**Proteome-wide effect of PspCas13b targeting a BCR-ABL1 p190–eGFP transcript in human HEK293T cells**

PspCas13b is an RNA-guided RNA nuclease. Some Cas13 enzymes, once activated by their target, also cut bystander RNAs nonspecifically, an effect called collateral activity. HEK293T cells expressing PspCas13b and a plasmid-borne BCR-ABL1 p190 transcript that carries eGFP behind an internal ribosome entry site received either a crRNA against the BCR-ABL1 fusion breakpoint or a non-targeting crRNA. Collateral cleavage would show up as widespread loss of the cells' own proteins.

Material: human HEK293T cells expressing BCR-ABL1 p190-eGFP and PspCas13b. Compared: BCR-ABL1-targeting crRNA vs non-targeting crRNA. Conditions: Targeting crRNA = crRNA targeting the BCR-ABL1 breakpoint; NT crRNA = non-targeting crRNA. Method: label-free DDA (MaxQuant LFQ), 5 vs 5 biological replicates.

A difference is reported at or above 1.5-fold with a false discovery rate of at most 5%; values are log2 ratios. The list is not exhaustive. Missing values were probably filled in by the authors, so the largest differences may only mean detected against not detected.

Of 3786 proteins compared, none was higher and 3 lower in “Targeting crRNA” than in “NT crRNA”.

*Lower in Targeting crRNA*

| id | name | log2 ratio | replicates agreeing | q |
| --- | --- | --- | --- | --- |
| A0A1V0D974 |  | -3.2 | 5/5 | 9e-10 |
| ABL1 | Tyrosine-protein kinase ABL1 | -2.4 | 5/5 | 1e-12 |
| A0A022B2G2 |  | -0.9 | 5/5 | 3e-06 |

The proteins that fall here are all made from the introduced constructs. ABL1 here represents the BCR-ABL1 fusion. The two unannotated entries most likely come from the added non-human sequences and are consistent with the eGFP reporter, which shares the targeted transcript, and with a smaller drop in the PspCas13b effector itself. No endogenous human protein shows a comparable change.